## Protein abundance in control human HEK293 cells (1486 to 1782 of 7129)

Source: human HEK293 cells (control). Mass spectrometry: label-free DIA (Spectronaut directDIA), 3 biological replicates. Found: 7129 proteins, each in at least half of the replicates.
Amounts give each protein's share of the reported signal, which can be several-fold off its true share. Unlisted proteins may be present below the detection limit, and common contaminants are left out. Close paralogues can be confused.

| Gene name | Name | Amount (ppm) | Detected in |
| --- | --- | --- | --- |
| DCAF13 | DDB1- and CUL4-associated factor 13 | 100 | 3/3 |
| NDUFB9 | NADH dehydrogenase [ubiquinone] 1 beta subcomplex subunit 9 | 100 | 3/3 |
| AKAP1 | A-kinase anchor protein 1, mitochondrial | 99 | 3/3 |
| JPT1 | Jupiter microtubule associated homolog 1 | 99 | 3/3 |
| NOP10 | H/ACA ribonucleoprotein complex subunit 3 | 99 | 3/3 |
| POLE3 | DNA polymerase epsilon subunit 3 | 99 | 3/3 |
| WASHC2C | WASH complex subunit 2C | 99 | 3/3 |
| NCAM1 | Neural cell adhesion molecule 1 | 99 | 3/3 |
| TPP2 | Tripeptidyl-peptidase 2 | 99 | 3/3 |
| RRP9 | U3 small nucleolar RNA-interacting protein 2 | 99 | 3/3 |
| MRPL44 | Large ribosomal subunit protein mL44 | 99 | 3/3 |
| BCAS2 | Pre-mRNA-splicing factor SPF27 | 99 | 3/3 |
| CDC73 | Parafibromin | 99 | 3/3 |
| UBXN1 | UBX domain-containing protein 1 | 99 | 3/3 |
| MTHFR | Methylenetetrahydrofolate reductase (NADPH) | 98 | 2/3 |
| PSMB5 | Proteasome subunit beta type-5 | 98 | 3/3 |
| CLINT1 | Clathrin interactor 1 | 98 | 3/3 |
| CYB5A | Cytochrome b5 | 98 | 3/3 |
| EIF3D | Eukaryotic translation initiation factor 3 subunit D | 98 | 3/3 |
| ANXA11 | Annexin A11 | 98 | 3/3 |
| ATAD1 | Outer mitochondrial transmembrane helix translocase | 98 | 3/3 |
| RPL36 | Large ribosomal subunit protein eL36 | 98 | 3/3 |
| NOL9 | Polynucleotide 5'-hydroxyl-kinase NOL9 | 98 | 3/3 |
| IRGQ | Immunity-related GTPase family Q protein | 98 | 3/3 |
| USO1 | General vesicular transport factor p115 | 98 | 3/3 |
| UHRF1 | E3 ubiquitin-protein ligase UHRF1 | 98 | 3/3 |
| CHAF1A | Chromatin assembly factor 1 subunit A | 98 | 3/3 |
| DNAJA2 | DnaJ homolog subfamily A member 2 | 98 | 3/3 |
| NCBP3 | Nuclear cap-binding protein subunit 3 | 98 | 3/3 |
| DRG1 | Developmentally-regulated GTP-binding protein 1 | 98 | 3/3 |
| TRIP13 | Pachytene checkpoint protein 2 homolog | 98 | 3/3 |
| RPS15 | Small ribosomal subunit protein uS19 | 97 | 3/3 |
| MRPL58 | Large ribosomal subunit protein mL62 | 97 | 3/3 |
| SNX5 | Sorting nexin-5 | 97 | 3/3 |
| RNF2 | E3 ubiquitin-protein ligase RING2 | 97 | 3/3 |
| SNX1 | Sorting nexin-1 | 97 | 3/3 |
| MTERF4 | Transcription termination factor 4, mitochondrial | 97 | 3/3 |
| FDPS | Farnesyl pyrophosphate synthase | 97 | 3/3 |
| GGH | Gamma-glutamyl hydrolase | 97 | 3/3 |
| MTA2 | Metastasis-associated protein MTA2 | 97 | 3/3 |
| AQR | RNA helicase aquarius | 97 | 3/3 |
| ACAD9 | Complex I assembly factor ACAD9, mitochondrial | 97 | 3/3 |
| ALDH6A1 | Methylmalonate-semialdehyde/malonate-semialdehyde dehydrogenase [acylating], mitochondrial | 97 | 3/3 |
| TTN | Titin | 97 | 3/3 |
| MRPS26 | Small ribosomal subunit protein mS26 | 97 | 3/3 |
| POLR2B | DNA-directed RNA polymerase II subunit RPB2 | 96 | 3/3 |
| P4HA1 | Prolyl 4-hydroxylase subunit alpha-1 | 96 | 3/3 |
| MCCC2 | Methylcrotonoyl-CoA carboxylase beta chain, mitochondrial | 96 | 3/3 |
| SPTLC1 | Serine palmitoyltransferase 1 | 96 | 3/3 |
| RALA | Ras-related protein Ral-A | 96 | 3/3 |
| UTP20 | Small subunit processome component 20 homolog | 96 | 3/3 |
| GFPT1 | Glutamine--fructose-6-phosphate aminotransferase [isomerizing] 1 | 96 | 3/3 |
| MRPL14 | Large ribosomal subunit protein uL14m | 96 | 3/3 |
| PSMB1 | Proteasome subunit beta type-1 | 96 | 3/3 |
| TXNDC17 | Thioredoxin domain-containing protein 17 | 96 | 3/3 |
| SLC7A1 | High affinity cationic amino acid transporter 1 | 96 | 3/3 |
| RAB14 | Ras-related protein Rab-14 | 96 | 3/3 |
| SIN3A | Paired amphipathic helix protein Sin3a | 96 | 3/3 |
| SLC7A5 | Large neutral amino acids transporter small subunit 1 | 96 | 3/3 |
| CTSC | Dipeptidyl peptidase 1 | 95 | 3/3 |
| MFAP1 | Microfibrillar-associated protein 1 | 95 | 3/3 |
| ALDH2 | Aldehyde dehydrogenase, mitochondrial | 95 | 3/3 |
| CAPN2 | Calpain-2 catalytic subunit | 95 | 3/3 |
| NAA10 | N-alpha-acetyltransferase 10 | 95 | 3/3 |
| AUP1 | Lipid droplet-regulating VLDL assembly factor AUP1 | 95 | 3/3 |
| CD63 | CD63 antigen | 95 | 3/3 |
| FXR1 | RNA-binding protein FXR1 | 95 | 3/3 |
| COA7 | Cytochrome c oxidase assembly factor 7 | 95 | 3/3 |
| GPD2 | Glycerol-3-phosphate dehydrogenase, mitochondrial | 94 | 3/3 |
| LAMTOR4 | Ragulator complex protein LAMTOR4 | 94 | 3/3 |
| LGALS3 | Galectin-3 | 94 | 3/3 |
| RAB6A | Ras-related protein Rab-6A | 94 | 3/3 |
| EXOSC5 | Exosome complex component RRP46 | 94 | 3/3 |
| SLK | STE20-like serine/threonine-protein kinase | 94 | 3/3 |
| SPEN | Msx2-interacting protein | 94 | 3/3 |
| USP7 | Ubiquitin carboxyl-terminal hydrolase 7 | 94 | 3/3 |
| H1-0 | Histone H1.0 | 94 | 3/3 |
| KARS1 | Lysine--tRNA ligase | 94 | 3/3 |
| LANCL1 | Glutathione S-transferase LANCL1 | 93 | 3/3 |
| DENR | Density-regulated protein | 93 | 3/3 |
| SMCHD1 | Structural maintenance of chromosomes flexible hinge domain-containing protein 1 | 93 | 3/3 |
| DNMT1 | DNA (cytosine-5)-methyltransferase 1 | 93 | 3/3 |
| NRM | Nurim | 93 | 3/3 |
| OCIAD1 | OCIA domain-containing protein 1 | 93 | 3/3 |
| PLOD3 | Multifunctional procollagen lysine hydroxylase and glycosyltransferase LH3 | 93 | 3/3 |
| MRPS11 | Small ribosomal subunit protein uS11m | 93 | 3/3 |
| PPP2R2A | Serine/threonine-protein phosphatase 2A 55 kDa regulatory subunit B alpha isoform | 93 | 3/3 |
| GNL2 | Nucleolar GTP-binding protein 2 | 93 | 3/3 |
| SNRPB2 | U2 small nuclear ribonucleoprotein B'' | 93 | 3/3 |
| TP53BP1 | TP53-binding protein 1 | 93 | 3/3 |
| PYCR1 | Pyrroline-5-carboxylate reductase 1, mitochondrial | 93 | 3/3 |
| MSH6 | DNA mismatch repair protein Msh6 | 93 | 3/3 |
| CTNNB1 | Catenin beta-1 | 92 | 3/3 |
| DDX49 | Probable ATP-dependent RNA helicase DDX49 | 92 | 3/3 |
| GPX1 | Glutathione peroxidase 1 | 92 | 3/3 |
| OGT | UDP-N-acetylglucosamine--peptide N-acetylglucosaminyltransferase 110 kDa subunit | 92 | 3/3 |
| MYCBP | c-Myc-binding protein | 92 | 3/3 |
| P4HA2 | Prolyl 4-hydroxylase subunit alpha-2 | 92 | 3/3 |
| OGA | Protein O-GlcNAcase | 92 | 3/3 |
| EPS15L1 | Epidermal growth factor receptor substrate 15-like 1 | 92 | 3/3 |
| SLIT2 | Slit homolog 2 protein | 92 | 3/3 |
| RCL1 | RNA 3'-terminal phosphate cyclase-like protein | 92 | 3/3 |
| UGGT1 | UDP-glucose:glycoprotein glucosyltransferase 1 | 91 | 3/3 |
| NUCKS1 | Nuclear ubiquitous casein and cyclin-dependent kinase substrate 1 | 91 | 3/3 |
| XPNPEP1 | Xaa-Pro aminopeptidase 1 | 91 | 3/3 |
| PTRH2 | Peptidyl-tRNA hydrolase 2, mitochondrial | 91 | 3/3 |
| CHRAC1 | Chromatin accessibility complex protein 1 | 91 | 3/3 |
| PPIL1 | Peptidyl-prolyl cis-trans isomerase-like 1 | 91 | 3/3 |
| MYO1D | Unconventional myosin-Id | 91 | 3/3 |
| SRRM1 | Serine/arginine repetitive matrix protein 1 | 91 | 3/3 |
| RMDN3 | Regulator of microtubule dynamics protein 3 | 91 | 3/3 |
| ARPP19 | cAMP-regulated phosphoprotein 19 | 91 | 3/3 |
| PRKAA1 | 5'-AMP-activated protein kinase catalytic subunit alpha-1 | 90 | 3/3 |
| ACTN1 | Alpha-actinin-1 | 90 | 3/3 |
| LYPLA1 | Acyl-protein thioesterase 1 | 90 | 3/3 |
| SYNJ2BP | Synaptojanin-2-binding protein | 90 | 3/3 |
| SMARCE1 | SWI/SNF-related matrix-associated actin-dependent regulator of chromatin subfamily E member 1 | 90 | 3/3 |
| CCDC43 | Coiled-coil domain-containing protein 43 | 90 | 3/3 |
| PDS5B | Sister chromatid cohesion protein PDS5 homolog B | 90 | 3/3 |
| CPSF3 | Cleavage and polyadenylation specificity factor subunit 3 | 90 | 3/3 |
| ARGLU1 | Arginine and glutamate-rich protein 1 | 90 | 3/3 |
| TTC1 | Tetratricopeptide repeat protein 1 | 90 | 3/3 |
| KIF22 | Kinesin-like protein KIF22 | 90 | 3/3 |
| RBFOX2 | RNA binding protein fox-1 homolog 2 | 90 | 3/3 |
| XPO5 | Exportin-5 | 90 | 3/3 |
| UBQLN4 | Ubiquilin-4 | 90 | 3/3 |
| IPO9 | Importin-9 | 89 | 3/3 |
| MIX23 | Protein MIX23 | 89 | 3/3 |
| COPE | Coatomer subunit epsilon | 89 | 3/3 |
| MMTAG2 | Multiple myeloma tumor-associated protein 2 | 89 | 3/3 |
| COL6A1 | Collagen alpha-1(VI) chain | 89 | 3/3 |
| PCNP | PEST proteolytic signal-containing nuclear protein | 89 | 3/3 |
| IWS1 | Protein IWS1 homolog | 89 | 3/3 |
| PFDN1 | Prefoldin subunit 1 | 89 | 3/3 |
| ATP6V1B2 | V-type proton ATPase subunit B, brain isoform | 89 | 3/3 |
| BLVRB | Flavin reductase (NADPH) | 89 | 3/3 |
| GRHPR | Glyoxylate reductase/hydroxypyruvate reductase | 89 | 3/3 |
| STAG2 | Cohesin subunit SA-2 | 88 | 3/3 |
| SAR1A | Small COPII coat GTPase SAR1A | 88 | 3/3 |
| COPS4 | COP9 signalosome complex subunit 4 | 88 | 3/3 |
| PYGL | Glycogen phosphorylase, liver form | 88 | 3/3 |
| SUN2 | SUN domain-containing protein 2 | 88 | 3/3 |
| ACTR2 | Actin-related protein 2 | 88 | 3/3 |
| DCTN3 | Dynactin subunit 3 | 88 | 3/3 |
| NUCB1 | Nucleobindin-1 | 88 | 3/3 |
| MRPS10 | Small ribosomal subunit protein uS10m | 88 | 3/3 |
| MSI2 | RNA-binding protein Musashi homolog 2 | 88 | 3/3 |
| NDUFA13 | NADH dehydrogenase [ubiquinone] 1 alpha subcomplex subunit 13 | 88 | 3/3 |
| LAMC1 | Laminin subunit gamma-1 | 88 | 3/3 |
| NOL7 | U3 small nucleolar RNA-associated protein NOL7 | 88 | 3/3 |
| RANBP3 | Ran-binding protein 3 | 88 | 3/3 |
| NEU1 | Sialidase-1 | 88 | 3/3 |
| TES | Testin | 88 | 3/3 |
| NDUFAB1 | Acyl carrier protein, mitochondrial | 88 | 3/3 |
| PPAN | Suppressor of SWI4 1 homolog | 88 | 3/3 |
| AP1G1 | AP-1 complex subunit gamma-1 | 88 | 3/3 |
| ALDH4A1 | Delta-1-pyrroline-5-carboxylate dehydrogenase, mitochondrial | 88 | 3/3 |
| COMT | Catechol O-methyltransferase | 88 | 3/3 |
| LUC7L | Putative RNA-binding protein Luc7-like 1 | 88 | 3/3 |
| RAB10 | Ras-related protein Rab-10 | 87 | 3/3 |
| SMARCC2 | SWI/SNF complex subunit SMARCC2 | 87 | 3/3 |
| PPM1G | Protein phosphatase 1G | 87 | 3/3 |
| BAZ1A | Bromodomain adjacent to zinc finger domain protein 1A | 87 | 3/3 |
| CPSF4 | Cleavage and polyadenylation specificity factor subunit 4 | 87 | 3/3 |
| DDX10 | Probable ATP-dependent RNA helicase DDX10 | 87 | 3/3 |
| HACL1 | 2-hydroxyacyl-CoA lyase 1 | 87 | 3/3 |
| IKBIP | Inhibitor of nuclear factor kappa-B kinase-interacting protein | 87 | 3/3 |
| P3H1 | Prolyl 3-hydroxylase 1 | 87 | 3/3 |
| UBAP2L | Ubiquitin-associated protein 2-like | 87 | 3/3 |
| ATP5MJ | ATP synthase F(0) complex subunit j, mitochondrial | 87 | 3/3 |
| RAB21 | Ras-related protein Rab-21 | 87 | 3/3 |
| DNAJC8 | DnaJ homolog subfamily C member 8 | 87 | 3/3 |
| UBE2S | Ubiquitin-conjugating enzyme E2 S | 87 | 3/3 |
| RIOX1 | Ribosomal oxygenase 1 | 87 | 3/3 |
| APEH | Acylamino-acid-releasing enzyme | 87 | 3/3 |
| ABCE1 | ATP-binding cassette sub-family E member 1 | 87 | 3/3 |
| CRNKL1 | Crooked neck-like protein 1 | 87 | 3/3 |
| ABCD3 | ATP-binding cassette sub-family D member 3 | 86 | 3/3 |
| GTPBP1 | GTP-binding protein 1 | 86 | 3/3 |
| GYG1 | Glycogenin-1 | 86 | 3/3 |
| S100A10 | Protein S100-A10 | 86 | 3/3 |
| GDI1 | Rab GDP dissociation inhibitor alpha | 86 | 3/3 |
| ISY1 | Pre-mRNA-splicing factor ISY1 homolog | 86 | 3/3 |
| BRD4 | Bromodomain-containing protein 4 | 86 | 3/3 |
| DYNC1LI2 | Cytoplasmic dynein 1 light intermediate chain 2 | 86 | 3/3 |
| PDE12 | 2',5'-phosphodiesterase 12 | 86 | 3/3 |
| OTUB1 | Ubiquitin thioesterase OTUB1 | 86 | 3/3 |
| CGN | Cingulin | 86 | 3/3 |
| TJP1 | Tight junction protein 1 | 86 | 3/3 |
| CREB1 | Cyclic AMP-responsive element-binding protein 1 | 86 | 3/3 |
| ZC3H15 | Zinc finger CCCH domain-containing protein 15 | 86 | 3/3 |
| ASPH | Aspartyl/asparaginyl beta-hydroxylase | 86 | 3/3 |
| LNPK | Endoplasmic reticulum junction formation protein lunapark | 86 | 3/3 |
| TMEM11 | Transmembrane protein 11, mitochondrial | 86 | 3/3 |
| NDUFS8 | NADH dehydrogenase [ubiquinone] iron-sulfur protein 8, mitochondrial | 86 | 3/3 |
| MACROH2A2 | Core histone macro-H2A.2 | 85 | 3/3 |
| BMS1 | Ribosome biogenesis protein BMS1 homolog | 85 | 3/3 |
| SPCS3 | Signal peptidase complex subunit 3 | 85 | 3/3 |
| TMEM65 | Transmembrane protein 65 | 85 | 3/3 |
| MAGT1 | Dolichyl-diphosphooligosaccharide--protein glycosyltransferase subunit MAGT1 | 85 | 3/3 |
| AKR7L | Aflatoxin B1 aldehyde reductase member 4 | 85 | 3/3 |
| IGF2R | Cation-independent mannose-6-phosphate receptor | 85 | 3/3 |
| INCENP | Inner centromere protein | 85 | 3/3 |
| CPSF7 | Cleavage and polyadenylation specificity factor subunit 7 | 85 | 3/3 |
| SCARB1 | Scavenger receptor class B member 1 | 85 | 3/3 |
| LUZP1 | Leucine zipper protein 1 | 85 | 3/3 |
| MRPS25 | Small ribosomal subunit protein mS25 | 85 | 3/3 |
| NPC2 | NPC intracellular cholesterol transporter 2 | 85 | 3/3 |
| TUBB6 | Tubulin beta-6 chain | 85 | 3/3 |
| YTHDF2 | YTH domain-containing family protein 2 | 85 | 3/3 |
| RHOT2 | Mitochondrial Rho GTPase 2 | 85 | 3/3 |
| BLTP3A | Bridge-like lipid transfer protein family member 3A | 85 | 2/3 |
| MECP2 | Methyl-CpG-binding protein 2 | 84 | 3/3 |
| BZW2 | eIF5-mimic protein 1 | 84 | 3/3 |
| TMOD3 | Tropomodulin-3 | 84 | 3/3 |
| PUS1 | Pseudouridylate synthase 1 homolog | 84 | 3/3 |
| DNAJC19 | Mitochondrial import inner membrane translocase subunit TIM14 | 84 | 3/3 |
| OSBP | Oxysterol-binding protein 1 | 84 | 3/3 |
| CDV3 | Protein CDV3 homolog | 84 | 3/3 |
| CAPZA2 | F-actin-capping protein subunit alpha-2 | 84 | 3/3 |
| RNPEP | Aminopeptidase B | 84 | 3/3 |
| CHAF1B | Chromatin assembly factor 1 subunit B | 84 | 3/3 |
| RNMT | mRNA cap guanine-N(7) methyltransferase | 84 | 3/3 |
| FAM136A | Protein FAM136A | 84 | 3/3 |
| NIPSNAP1 | Protein NipSnap homolog 1 | 84 | 3/3 |
| NDUFA12 | NADH dehydrogenase [ubiquinone] 1 alpha subcomplex subunit 12 | 84 | 3/3 |
| PTPN1 | Tyrosine-protein phosphatase non-receptor type 1 | 84 | 3/3 |
| SAP30BP | SAP30-binding protein | 83 | 3/3 |
| GATAD2A | Transcriptional repressor p66-alpha | 83 | 3/3 |
| NAPG | Gamma-soluble NSF attachment protein | 83 | 3/3 |
| CLCC1 | Chloride channel CLIC-like protein 1 | 83 | 3/3 |
| CHTOP | Chromatin target of PRMT1 protein | 83 | 3/3 |
| MPG | DNA-3-methyladenine glycosylase | 83 | 3/3 |
| EIF4E | Eukaryotic translation initiation factor 4E | 83 | 3/3 |
| KPNA6 | Importin subunit alpha-7 | 83 | 3/3 |
| PDS5A | Sister chromatid cohesion protein PDS5 homolog A | 83 | 3/3 |
| NLE1 | Notchless protein homolog 1 | 83 | 3/3 |
| GEMIN4 | Gem-associated protein 4 | 83 | 3/3 |
| LAS1L | Ribosomal biogenesis protein LAS1L | 83 | 3/3 |
| MRPS18A | Large ribosomal subunit protein mL66 | 83 | 3/3 |
| RPS19BP1 | Active regulator of SIRT1 | 83 | 3/3 |
| MAP2K1 | Dual specificity mitogen-activated protein kinase kinase 1 | 83 | 3/3 |
| AP1M1 | AP-1 complex subunit mu-1 | 82 | 3/3 |
| XPO1 | Exportin-1 | 82 | 3/3 |
| RABL6 | Rab-like protein 6 | 82 | 3/3 |
| ANXA7 | Annexin A7 | 82 | 3/3 |
| RBMX2 | RNA-binding motif protein, X-linked 2 | 82 | 3/3 |
| FAM50A | Protein FAM50A | 82 | 3/3 |
| LIPA | Lysosomal acid lipase/cholesteryl ester hydrolase | 82 | 3/3 |
| HERC2 | E3 ubiquitin-protein ligase HERC2 | 82 | 3/3 |
| SEC23B | Protein transport protein Sec23B | 82 | 3/3 |
| DIDO1 | Death-inducer obliterator 1 | 82 | 3/3 |
| SDCBP | Syntenin-1 | 82 | 3/3 |
| KHDRBS3 | KH domain-containing, RNA-binding, signal transduction-associated protein 3 | 82 | 3/3 |
| PSMD3 | 26S proteasome non-ATPase regulatory subunit 3 | 82 | 3/3 |
| GSTK1 | Glutathione S-transferase kappa 1 | 82 | 3/3 |
| MRPS6 | Small ribosomal subunit protein bS6m | 81 | 3/3 |
| COPZ1 | Coatomer subunit zeta-1 | 81 | 3/3 |
| ERAL1 | GTPase Era, mitochondrial | 81 | 3/3 |
| TMTC3 | Protein O-mannosyl-transferase TMTC3 | 81 | 3/3 |
| RETREG3 | Reticulophagy regulator 3 | 81 | 3/3 |
| ZCCHC8 | Zinc finger CCHC domain-containing protein 8 | 81 | 3/3 |
| TOR1AIP2 | Torsin-1A-interacting protein 2 | 81 | 3/3 |
| CARS2 | Probable cysteine--tRNA ligase, mitochondrial | 81 | 3/3 |
| WDR3 | WD repeat-containing protein 3 | 81 | 3/3 |
| PREP | Prolyl endopeptidase | 81 | 3/3 |
| SNTB2 | Beta-2-syntrophin | 81 | 3/3 |
| RPS29 | Small ribosomal subunit protein uS14 | 81 | 3/3 |
| ARL8B | ADP-ribosylation factor-like protein 8B | 81 | 3/3 |
| MRPL13 | Large ribosomal subunit protein uL13m | 81 | 3/3 |
| TXNL1 | Thioredoxin-like protein 1 | 81 | 3/3 |
| ARPC5 | Actin-related protein 2/3 complex subunit 5 | 81 | 3/3 |
| EML4 | Echinoderm microtubule-associated protein-like 4 | 81 | 3/3 |
| NUP58 | Nucleoporin p58/p45 | 81 | 3/3 |
| BCAT2 | Branched-chain-amino-acid aminotransferase, mitochondrial | 81 | 3/3 |
| PFDN5 | Prefoldin subunit 5 | 81 | 3/3 |
| EEA1 | Early endosome antigen 1 | 80 | 3/3 |
| GCDH | Glutaryl-CoA dehydrogenase, mitochondrial | 80 | 3/3 |
| MRPL47 | Large ribosomal subunit protein uL29m | 80 | 3/3 |
| MAP1B | Microtubule-associated protein 1B | 80 | 3/3 |
| MRPL53 | Large ribosomal subunit protein mL53 | 80 | 3/3 |
| CORO1B | Coronin-1B | 80 | 3/3 |
| CRKL | Crk-like protein | 80 | 3/3 |
| NDUFA7 | NADH dehydrogenase [ubiquinone] 1 alpha subcomplex subunit 7 | 80 | 3/3 |
| NIPSNAP3A | Protein NipSnap homolog 3A | 80 | 3/3 |
| STK26 | Serine/threonine-protein kinase 26 | 80 | 3/3 |
| SAP18 | Histone deacetylase complex subunit SAP18 | 80 | 3/3 |
| ATP13A1 | Endoplasmic reticulum transmembrane helix translocase | 80 | 3/3 |
| CSK | Tyrosine-protein kinase CSK | 80 | 3/3 |
| CDKAL1 | Threonylcarbamoyladenosine tRNA methylthiotransferase | 80 | 3/3 |
| PITPNB | Phosphatidylinositol transfer protein beta isoform | 80 | 3/3 |
| ENSA | Alpha-endosulfine | 80 | 3/3 |
| CBFB | Core-binding factor subunit beta | 80 | 3/3 |
| ARID1A | AT-rich interactive domain-containing protein 1A | 79 | 3/3 |
| TRIM25 | E3 ubiquitin/ISG15 ligase TRIM25 | 79 | 3/3 |
| PRRC2A | Protein PRRC2A | 79 | 3/3 |
| ATP5PD | ATP synthase peripheral stalk subunit d, mitochondrial | 79 | 3/3 |